E3 ubiquitin-protein ligase UBR5 (Ubr5) in Mus musculus

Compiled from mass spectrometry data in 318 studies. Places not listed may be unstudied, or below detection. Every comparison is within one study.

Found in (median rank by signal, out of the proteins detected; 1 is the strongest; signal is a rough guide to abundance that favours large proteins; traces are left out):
B16-F10 cells [rank 330 of 7400 (1 study)]
activated CD4+ T cells [rank 260 of 4600 (2 studies, 230 to 290)]
NSC-34 cells [rank 430 of 6300 (1 study)]
lymph node T cells [rank 510 of 7000 (1 study)]
embryo head [rank 580 of 7400 (1 study)]
cortical GFP-negative cells [rank 470 of 4700 (1 study)]
MH22a cells [rank 600 of 6300 (1 study)]
N9 microglia [rank 630 of 6300 (1 study)]
ML-1 cells [rank 770 of 7000 (1 study)]
KPK cells [rank 560 of 3700 (1 study)]
E0771 cells [rank 740 of 6000 (1 study)]
spermatogonia [rank 800 of 5900 (2 studies, 570 to 1000)]
KP-1 cells [rank 640 of 3600 (1 study)]
cortical astrocytes [rank 920 of 6500 (1 study)]
Th2 cells [rank 980 of 7200 (2 studies, 820 to 1100)]
MutuDC cells [rank 950 of 6400 (1 study)]
blood progenitor cells [rank 1200 of 8300 (1 study)]
colon epithelium (Mus musculus with Citrobacter rodentium) [rank 1100 of 6300 (1 study)]
neocortex [rank 970 of 5100 (1 study)]
Hepa 1-6 cells [rank 1200 of 7800 (1 study)]
B cells [rank 1200 of 6800 (2 studies, 350 to 2000)]
somites [rank 1200 of 7500 (1 study)]
anterior presomitic mesoderm [rank 1200 of 7500 (1 study)]
posterior presomitic mesoderm [rank 1200 of 7400 (1 study)]
Ba/F3 cells [rank 1000 of 4900 (3 studies, 930 to 1700)]
lung fibroblasts [rank 1300 of 7100 (1 study)]
colon epithelial cells [rank 1300 of 6800 (3 studies, 430 to 2000)]
activated B cells [rank 1400 of 7800 (2 studies)]
cortical neurons (Mus musculus with West Nile virus) [rank 1100 of 4800 (1 study)]
induced regulatory T cells [rank 990 of 3800 (1 study)]
cytotoxic T cells [rank 1300 of 6600 (5 studies, 880 to 1600)]
embryo [rank 1300 of 5700 (1 study)]
spermatocytes [rank 1400 of 7000 (1 study)]
embryonic cerebral cortex [rank 1400 of 6200 (2 studies, 510 to 2200)]
activated splenocytes [rank 1300 of 5000 (1 study)]
lineage-negative bone marrow cells [rank 1100 of 4000 (1 study)]
head [rank 1400 of 5800 (1 study)]
gastruloids [rank 1400 of 5000 (1 study)]
spinal cord macrophages [rank 1800 of 8400 (1 study)]
embryonic stem cells [rank 1400 of 5000 (23 studies, middle half 1100 to 1800)]
pancreas [rank 1400 of 5300 (2 studies, 810 to 2000)]
spinal cord stem cell cultures [rank 1400 of 4900 (1 study)]
Th17 cells [rank 1300 of 4600 (2 studies, 630 to 2100)]
LLC cells [rank 1500 of 5500 (1 study)]
round spermatids [rank 1600 of 6100 (2 studies, 850 to 2400)]
LM3 cells [rank 1600 of 5800 (1 study)]
T-cell blasts [rank 1400 of 4100 (1 study)]
hepatocytes [rank 1900 of 7600 (3 studies, 1700 to 5100)]
spinal cord neural stem cells [rank 1600 of 5400 (1 study)]
spleen B cells [rank 1700 of 5900 (2 studies, 1600 to 1800)]
CGR8 cells [rank 1700 of 6000 (1 study)]
bone marrow pro/pre-B cells [rank 1500 of 4200 (1 study)]
bone marrow-derived macrophages [rank 2000 of 7800 (3 studies, 1800 to 3200)]
fibroblasts [rank 1800 of 6400 (2 studies, 1600 to 2100)]
CD8+ T cells [rank 1900 of 6700 (11 studies, middle half 1200 to 2600)]
embryonic fibroblasts [rank 1900 of 6400 (18 studies, middle half 1000 to 3100)]
testis [rank 2000 of 6600 (6 studies, 85 to 3200)]
stomach [rank 2200 of 8000 (2 studies, 960 to 3500)]
AML cells [rank 1900 of 5600 (1 study)]
tenocytes [rank 2000 of 6200 (1 study)]
naive CD4+ T cells [rank 1700 of 4200 (2 studies, 1100 to 2300)]
CLU177 cells [rank 1700 of 4100 (1 study)]
iKras PDAC cells [rank 1900 of 5100 (1 study)]
MIN6 cells [rank 2400 of 8300 (1 study)]
NIH-3T3 cells [rank 2000 of 5300 (6 studies, 1700 to 2600)]
bone marrow inflammatory monocytes [rank 2200 of 6700 (1 study)]
glomeruli [rank 2700 of 9700 (1 study)]
kidney medullary cells [rank 1800 of 4200 (1 study)]
preCFU-E bone marrow progenitors [rank 1800 of 4400 (1 study)]
CD4+ T cells [rank 2400 of 7100 (7 studies, 860 to 3700)]
natural killer cells [rank 1900 of 4600 (1 study)]
bone marrow monocytes [rank 1800 of 4100 (1 study)]
B16 cells [rank 2100 of 5600 (1 study)]
Pfa1 embryonic fibroblasts [rank 1500 of 2800 (1 study)]
muscle stem cells [rank 2400 of 6900 (1 study)]
neuroblastoma tumor [rank 2600 of 8200 (2 studies, 2500 to 2700)]
T cells [rank 2300 of 6100 (3 studies, 1000 to 2600)]
muscle satellite cells [rank 1500 of 2700 (1 study)]
mini-oocytes [rank 2300 of 6000 (1 study)]
pluripotent stem cells [rank 2500 of 7000 (1 study)]
C2C12 cells [rank 2400 of 6100 (2 studies, 2000 to 2800)]
retina [rank 2400 of 6100 (5 studies, 880 to 3000)]
forebrain [rank 2700 of 7600 (1 study)]
ileum [rank 2400 of 6100 (1 study)]
retinal progenitor cells [rank 2200 of 4700 (1 study)]
naive CD8+ T cells [rank 2200 of 4700 (2 studies, 1900 to 2500)]
pre-B cells [rank 1800 of 3100 (1 study)]
distal colon [rank 2500 of 6000 (1 study)]
intestinal organoids [rank 2400 of 5300 (2 studies, 2000 to 2800)]
cortical cultures [rank 2200 of 4200 (1 study)]
proximal colon [rank 2600 of 5900 (1 study)]
intestine [rank 3000 of 7800 (2 studies, 1100 to 4800)]
preMegE bone marrow progenitors [rank 2200 of 4200 (1 study)]
blastocyst [rank 2400 of 5100 (2 studies)]
immortalized bone marrow-derived macrophages [rank 2400 of 5100 (3 studies, 1800 to 3300)]
neural retina [rank 2700 of 6200 (2 studies, 2400 to 3000)]
skin fibroblasts [rank 2500 of 5400 (1 study)]
pancreatic cancer cells [rank 2900 of 7100 (1 study)]
hepatoma cells [rank 3200 of 8600 (1 study)]
colon [rank 3200 of 8200 (4 studies, 1300 to 4900)]
immortalized macrophages [rank 2500 of 4900 (1 study)]
thymus [rank 3200 of 7800 (3 studies, 1200 to 3800)]
spleen [rank 2900 of 6600 (9 studies, middle half 2100 to 3000)]
intestinal crypts [rank 2200 of 3800 (2 studies, 1800 to 2600)]
lung [rank 3100 of 7300 (8 studies, middle half 2500 to 5000)]
lung tumor [rank 2600 of 5000 (2 studies, 2300 to 2900)]
AML12 cells [rank 2700 of 5600 (2 studies, 2200 to 3200)]
forebrain excitatory neurons [rank 2500 of 4700 (1 study)]
γδT17 cells [rank 2900 of 6100 (1 study)]
MEF cells [rank 2700 of 5100 (1 study)]
brain [rank 3400 of 8100 (6 studies, 810 to 4700)]
bone marrow [rank 3300 of 7600 (2 studies, 2800 to 3700)]
kidney [rank 3100 of 6800 (5 studies, 920 to 4500)]
Pfa1 cells [rank 2400 of 4100 (1 study)]
colon (Mus musculus with Citrobacter rodentium) [rank 2600 of 4700 (1 study)]
Hoxb8 progenitor cells [rank 2600 of 4800 (1 study)]
microglia [rank 3200 of 7000 (5 studies, 1500 to 3600)]
bEnd.3 cells [rank 2900 of 5600 (1 study)]
cortical cultures (Mus musculus with Human alphaherpesvirus 1) [rank 2500 of 4100 (1 study)]
intestinal epithelial cells [rank 3300 of 7300 (1 study)]
mIMCD-3 cells [rank 2800 of 5100 (2 studies, 2300 to 3300)]
Neuro-2a cells [rank 3400 of 7200 (2 studies, 2700 to 4000)]
IMG microglial cells [rank 3500 of 7700 (2 studies, 3200 to 3800)]
osteoclasts [rank 2400 of 3500 (1 study)]
ovary [rank 3300 of 6900 (2 studies, 2400 to 4200)]
heart [rank 3100 of 5900 (5 studies, 1200 to 3700)]
NCU10K cells [rank 2400 of 3600 (1 study)]
lung adenocarcinoma cells [rank 3000 of 5500 (1 study)]
macrophages [rank 3000 of 5500 (2 studies, 2300 to 3700)]
astrocytes [rank 3300 of 6800 (2 studies, 3200 to 3500)]
RAW264.7 cells [rank 3000 of 5300 (3 studies, 1800 to 3200)]
hippocampus [rank 3600 of 7700 (3 studies, 1700 to 4500)]
liver [rank 3200 of 6000 (25 studies, middle half 2300 to 3800)]
hematopoietic progenitor cells [rank 3400 of 6600 (1 study)]
alveolar macrophages [rank 2600 of 4000 (1 study)]
podocytes [rank 3600 of 7400 (1 study)]
J774A.1 cells [rank 3300 of 5900 (1 study)]
preosteoclasts [rank 3200 of 5600 (1 study)]
small intestine [rank 3300 of 6000 (2 studies, 2900 to 3800)]
primary myoblasts [rank 3100 of 5000 (2 studies, 2300 to 3900)]
full-grown oocytes [rank 2900 of 4200 (1 study)]
primary neurons [rank 4300 of 9200 (1 study)]
Paneth cells (Mus musculus with Salmonella enterica) [rank 3000 of 4600 (1 study)]
diaphragm [rank 3600 of 6100 (1 study)]
cortical neurons [rank 3500 of 5800 (6 studies, 1100 to 3900)]
bone marrow neutrophils [rank 3000 of 4200 (1 study)]
Paneth cells [rank 3100 of 4600 (1 study)]
cancer-associated fibroblasts [rank 3400 of 5500 (1 study)]
dorsal root ganglion [rank 4400 of 8800 (2 studies, 4200 to 4600)]
pancreatic cancer organoids [rank 3400 of 5100 (1 study)]
BMA3.1A7 cells [rank 3600 of 5500 (1 study)]
cerebellum [rank 3700 of 6000 (1 study)]
brown adipose tissue [rank 3500 of 5300 (2 studies, 1700 to 5300)]
blood myeloid cells [rank 3800 of 6000 (1 study)]
nucleus accumbens [rank 3600 of 5400 (1 study)]
forearm bone [rank 4000 of 6400 (1 study)]
BV-2 cells [rank 4000 of 6200 (3 studies, 2300 to 4700)]
paw skin [rank 4200 of 6900 (2 studies)]
gonadal white adipocytes [rank 4600 of 7600 (1 study)]
mast cells [rank 4300 of 6600 (1 study)]
subcutaneous adipose tissue [rank 5000 of 8700 (1 study)]
cerebral cortex [rank 4400 of 6800 (3 studies, 4000 to 4600)]
hippocampal neurons [rank 4700 of 7300 (2 studies, 4500 to 4900)]
visceral adipose tissue [rank 5200 of 8700 (1 study)]
thoracic aorta [rank 5000 of 7900 (1 study)]
pancreatic islets [rank 5200 of 8500 (2 studies, 4600 to 5800)]
kidney glomerulus [rank 5500 of 8800 (1 study)]
large intestine [rank 5000 of 7300 (1 study)]
thalamus [rank 5700 of 8800 (1 study)]

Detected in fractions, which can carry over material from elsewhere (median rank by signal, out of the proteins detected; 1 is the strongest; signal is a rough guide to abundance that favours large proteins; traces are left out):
neocortex, 80S ribosomes [rank 220 of 2200 (1 study)]
embryonic stem cells, nucleus [rank 430 of 4200 (1 study)]
macrophages, ribosomes [rank 300 of 1400 (1 study)]
C2C12 cells, nucleus [rank 690 of 5800 (1 study)]
early differentiated embryonic stem cells, chromatin [rank 580 of 4200 (1 study)]
epiblast stem cells, chromatin [rank 620 of 4000 (1 study)]
embryonic stem cells, chromatin [rank 740 of 3900 (4 studies, 330 to 1500)]
neocortex, polysomes [rank 520 of 2000 (1 study)]
brain, pericentric heterochromatin [rank 690 of 2800 (1 study)]
cerebral cortex, cytosol [rank 1300 of 8200 (1 study)]
embryonic stem cells, mitotic chromosomes [rank 810 of 3100 (1 study)]
hippocampus, cytosol [rank 1400 of 7800 (1 study)]
stem cells, chromatin [rank 1300 of 4600 (1 study)]
bone marrow, cytoplasm [rank 2100 of 7300 (1 study)]

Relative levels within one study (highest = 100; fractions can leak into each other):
thymus 100, spleen 30
blastocyst 100, morula 81, 8-cell embryo 59, MII oocytes 30, down to late 2-cell embryo 14
microglia 100, BV-2 cells 35, cultured microglia 17
fractions of neural stem cells: cytosol 100, whole 56, nucleus 24

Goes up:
8-cell embryo vs 4-cell embryo — mouse oocytes and preimplantation embryos — 2.9-fold (n=3)
LPS + IL-4 stimulation vs naive — primary B cells from mouse lymph nodes, activated in culture — 1.8-fold (n=3)
activated vs naive — primary B cells from mouse lymph nodes — 1.8-fold (n=3)
LPS and IL-4 (24 h) vs naive — CD19+ B cells sorted from lymph nodes of adult C57BL/6 mice — 1.6-fold (n=3)
anti-CD40 + IL-4 (40 h) vs naive — B cells purified from lymph nodes of adult C57BL/6 mice — 2.2-fold (n=3)
anti-IgM (40 h) vs naive — B cells purified from lymph nodes of adult C57BL/6 mice — 2.3-fold (n=3)
anti-IgM + anti-CD40 (40 h) vs naive — B cells purified from lymph nodes of adult C57BL/6 mice — 2.5-fold (n=3)
anti-IgM + anti-CD40 + IL-4 (40 h) vs naive — B cells purified from lymph nodes of adult C57BL/6 mice — 2.7-fold (n=3)
anti-IgM + IL-4 (40 h) vs naive — B cells purified from lymph nodes of adult C57BL/6 mice — 2.5-fold (n=3)
blastocyst vs full-grown oocyte — blastocysts from C57BL/6J female x PWK/PhJ male mice, cultured in vitro from 8-cell embryos vs full-grown oocytes of C57BL/6J female mice — quantified only in Blastocyst (n=2)
Candida albicans infection (5 days) vs PBS injection — flow-sorted bone marrow neutrophils of adult mice — 2.2-fold (n=3)
CD3/CD28 stimulation for 48 h vs not stimulated, Foxk1 knockout — CD8+ T cells from wild-type mice — 2-fold (n=4)
wild-type C. rodentium-attached cells (6 dpi) vs uninfected — EpCAM+ colonic epithelial cells sorted from distal colon of C57BL/6 mice — 1.5-fold (n=3)
CRM12 C. rodentium-attached cells (6 dpi) vs uninfected — EpCAM+ colonic epithelial cells sorted from distal colon of C57BL/6 mice — 1.4-fold (n=3)
serum/LIF steady state vs 2iL ground state — mouse E14Tg2a embryonic stem cells — 1.6-fold (n=3)
2iL to serum/LIF for 1 day vs 2iL — mouse E14Tg2a embryonic stem cells — 1.6-fold (n=3)
LPS (6 h) vs untreated — immortalized mouse macrophages (wild type) — 1.8-fold (n=3)
sepsis-associated acute kidney injury vs sepsis without kidney injury, both 24 h after LPS — kidney of adult male C57BL/6 mice — 2.3-fold (n=6)
liver-specific Lonp1 knockout vs wild type — liver of mice — 1.5-fold (n=3)
4F mini-oocytes (day 21) vs in vivo fully grown oocytes — oocyte-like cells (mini-oocytes) induced in culture from mouse embryonic stem cells vs fully grown oocytes collected from ovaries of mice — 2.6-fold (n=3)
8F mini-oocytes (day 21) vs in vivo fully grown oocytes — oocyte-like cells (mini-oocytes) induced in culture from mouse embryonic stem cells vs fully grown oocytes collected from ovaries of mice — 1.7-fold (n=3)
cerulein-induced acute pancreatitis vs sham — pancreas of mice — 1.5-fold (n=6)
early pachytene vs zygotene spermatocytes — sorted male germ cells from mouse testis — 1.5-fold (n=3)

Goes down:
Compound 27 Elovl1 inhibitor (5 days) vs vehicle — cytoplasmic fraction of bone marrow cells from INR leukemic mice co-cultured with bone marrow endothelial cells — 1.5-fold (n=3)
4 weeks vs 1 week of age — brain of C57BL/6J mice — 1.7-fold (n=9)
ZNG1 mutant vs wild type, both with Beng50 — cultured mouse cells with mutant ZNG1 vs cultured mouse cells with wild-type ZNG1 — 3.7-fold (n=4)
medium from Atg7 knockout adipocytes vs medium from wild type adipocytes, both on high-fat diet — medium conditioned for 24 h by gonadal white adipose tissue adipocytes from high-fat-diet-fed mice — 1.8-fold (n=4)
heterozygous Chchd10 mutant knock-in vs wild type — heart tissue of mice — 1.5-fold (n=4)
6-AN/Cys@ZIF-8 (24 h) vs untreated — mouse Hepa1-6 hepatoma cells — 2.1-fold (n=4)
day 4 neutrophils vs day 0 progenitors, control cells — neutrophils differentiated from mouse Hoxb8 cells for 4 days vs mouse Hoxb8 cell-derived progenitors, before differentiation — 1.6-fold (n=3)
differentiated (Wnt inhibition, IWP-2) vs crypt-like (Wnt stimulation, CHIR99021) — mini-gut organoids grown in Matrigel from mouse Lgr5+ intestinal stem cells — 1.5-fold (n=3)
4 weeks vs 1 week of age — kidney of C57BL/6J mice — 1.5-fold (n=10)
osmotic stress (sucrose 450 mosm/L, 24 h) vs control medium, both mock transfected — mouse embryonic fibroblast (MEF) cells — 1.9-fold (n=5)
osmotic stress (sucrose 450 mosm/L, 24 h) vs control medium, both Bpgm knockdown — mouse embryonic fibroblast (MEF) cells — 1.8-fold (n=5)
cycloheximide vs control — mouse NIH/3T3 fibroblasts — 1.8-fold (n=4)
postnatal day 15 vs day 10 — oocytes isolated from mouse ovaries — 3.1-fold (n=6)
4 weeks vs 1 week of age — spleen of C57BL/6J mice — 1.5-fold (n=10)

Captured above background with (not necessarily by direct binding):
FLAG-Eif4a2 PTC pull-down vs empty FLAG vector — anti-FLAG pull-downs from Eif4a2-knockout mouse embryonic stem cells — 32-fold (n=3)
biotin-labelled p300 proximity pull-down vs no-biotin control — streptavidin pull-downs from mouse embryonic stem cells expressing a p300 proximity-labelling fusion — 8.9-fold (n=6)
KLF5 antibody pull-down vs IgG control — anti-KLF5 and control IgG immunoprecipitations from mouse E14 embryonic stem cells — quantified only in ESC KLF5 (n=3)
biotin-labelled p300 proximity pull-down vs no-biotin control — streptavidin pull-downs from mouse gastruloids expressing a p300 proximity-labelling fusion — 6-fold (n=3)
DBT antibody IP vs IgG IP, wild-type mice — anti-DBT immunoprecipitates from heart lysates of mice — quantified only in DBT IP WT (n=3)
DBT antibody IP vs IgG IP, mitolnc-deficient mice — anti-DBT immunoprecipitates from heart lysates of mice — quantified only in DBT IP KO (n=3)
anti-PER2 immunoprecipitation vs IgG control, wild-type extract — immunoprecipitates from liver nuclear extracts of mice — 3.1-fold (n=2)
anti-PER2 immunoprecipitation from wild-type vs Per1/2 knockout extract — immunoprecipitates from liver nuclear extracts of mice — 2.2-fold (n=2)
MCM2-TurboID pull-down vs control — streptavidin pull-downs of biotinylated proteins from S-phase synchronized mouse NIH3T3 cells — 20-fold (n=2)
POLE3-TurboID pull-down vs control — streptavidin pull-downs of biotinylated proteins from S-phase synchronized mouse NIH3T3 cells — 6.2-fold (n=2)
anti-PRDM9 antibody IP vs rabbit serum mock IP — immunoprecipitates from nuclear extracts of mouse testis — quantified only in anti-PRDM9 IP (n=3)
KLF5 antibody pull-down vs IgG control — anti-KLF5 and control IgG immunoprecipitations from mouse trophoblast stem cells — quantified only in TSC KLF5 (n=3)

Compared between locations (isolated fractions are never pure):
Lgr5-high cells vs Lgr5-low cells — Mus musculus — 1.6-fold higher (n=12)
nucleus vs whole cell input — mouse neural stem cells — 2.3-fold lower (n=4)
nucleus vs cytosol — mouse neural stem cells — 4.2-fold lower (n=4)
TIS vs parental cell lysate — Mus musculus T-cell blasts — 6.1-fold lower (n=3)
thymus vs spleen — Mus musculus — 2.5-fold higher (n=3)

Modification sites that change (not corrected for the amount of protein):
S110 phosphorylation (Q80TP3): etoposide (0.5 µM, 4 h) vs untreated — mouse embryonic stem cells grown in SILAC medium — 6.6-fold lower (n=2)
S1302 phosphorylation (Q80TP3): HBSS starvation (1 h) vs fed DMEM, in ULK1-re-expressing cells — ULK1/ULK2 double knockout mouse embryonic fibroblasts — 1.5-fold higher (n=5)
S1543 phosphorylation (Q80TP3): insulin stimulation vs no insulin, both untreated — 3T3-L1 adipocytes differentiated in culture from fibroblasts — 2.6-fold higher (n=4)
S1543 phosphorylation (Q80TP3): chronic insulin vs untreated, both insulin-stimulated — mouse 3T3-L1 adipocytes differentiated in culture — 5.7-fold lower (n=4)
S1543 phosphorylation (Q80TP3): chronic insulin vs untreated, both unstimulated — mouse 3T3-L1 adipocytes differentiated in culture — 5.1-fold lower (n=4)
S1543 phosphorylation (Q80TP3): ruxolitinib and EPO vs EPO alone, wild-type JAK2 — mouse Ba/F3 pro-B cells expressing JAK2 — 2.8-fold lower (n=4)
S1543 phosphorylation (Q80TP3): quizartinib (24 h) vs untreated — mouse Ba/F3 cells expressing FLT3-ITD with the insertion in the juxtamembrane domain — 1.9-fold lower (n=4)
S1543 phosphorylation (Q80TP3): quizartinib (24 h) vs untreated — mouse Ba/F3 cells expressing FLT3-ITD with the insertion in the tyrosine kinase domain — 2.5-fold lower (n=4)
S1543 phosphorylation (Q80TP3): HBSS starvation (1 h) vs fed DMEM, in ULK1-re-expressing cells — ULK1/ULK2 double knockout mouse embryonic fibroblasts — 1.5-fold lower (n=5)
S1543 phosphorylation (Q80TP3): 1 h of epiblast-like cell induction vs untreated — mouse embryonic stem cells (E14TG2a) differentiated towards epiblast-like cells — 2.7-fold higher (n=4)
S1543 phosphorylation (Q80TP3): 4OHT induction of cRAF-ErT2 (2 h) vs non-induced, both with DMSO — Erk1-knockout, Erk2-null mouse embryonic stem cells expressing analogue-sensitive Erk2 Q103A and inducible cRAF-ErT2 — 1.8-fold higher (n=3)
S1543 phosphorylation (Q80TP3): 1-NM-PP1 vs DMSO pretreatment, both with 4OHT induction — Erk1-knockout, Erk2-null mouse embryonic stem cells expressing analogue-sensitive Erk2 Q103A and inducible cRAF-ErT2 — 1.9-fold lower (n=3)
S1543 phosphorylation (Q80TP3): pilocarpine-induced status epilepticus vs mock treatment, both 4 h after, diazepam given to both — hippocampus of adult male C57BL/6N mice — 1.7-fold higher (n=4)
S1543 phosphorylation (Q80TP3): pilocarpine-induced status epilepticus vs mock treatment, both 24 h after, diazepam given to both — hippocampus of adult male C57BL/6N mice — 1.4-fold higher (n=4)
S1543 phosphorylation (Q80TP3): 32 °C vs 37 °C, both in 350 mOsm/l medium — quiescent primary lung fibroblasts from mice, grown to confluence in culture — 2-fold lower (n=2)
S1545 phosphorylation (Q80TP3): TNF vs untreated, both insulin-stimulated — mouse 3T3-L1 adipocytes differentiated in culture — 2.2-fold higher (n=4)
S2005 phosphorylation (Q80TP3): Ybx1 shRNA knockdown vs non-targeting shRNA — mouse Ba/F3 pro-B cells expressing JAK2 V617F — 2-fold lower (n=4)
S2005 phosphorylation (Q80TP3): quizartinib (24 h) vs untreated — mouse Ba/F3 cells expressing FLT3-ITD with the insertion in the juxtamembrane domain — 1.7-fold higher (n=4)
S2235 phosphorylation (Q80TP3): BVD-523 vs no inhibitor, wild-type Erk1, day 3 — mouse NIH3T3 cell clones stably expressing human Erk1 — 1.9-fold higher (n=3)
S2363 phosphorylation (Q80TP3): high KCl (56 mM, 5 min) vs low KCl (5.6 mM, 5 min) — cultured hippocampal neurons from mouse embryos (DIV21) — 1.8-fold higher (n=4)
S2479 phosphorylation (Q80TP3): quizartinib (24 h) vs untreated — mouse Ba/F3 cells expressing FLT3-ITD with the insertion in the juxtamembrane domain — 2.5-fold lower (n=4)
S630 phosphorylation (Q80TP3): HBSS starvation (1 h) vs fed DMEM, in ULK1-re-expressing cells — ULK1/ULK2 double knockout mouse embryonic fibroblasts — 2.1-fold lower (n=5)
S90 phosphorylation (Q80TP3): Ybx1 shRNA knockdown vs non-targeting shRNA — mouse Ba/F3 pro-B cells expressing JAK2 V617F — quantified only in Ybx1 knockdown (n=4)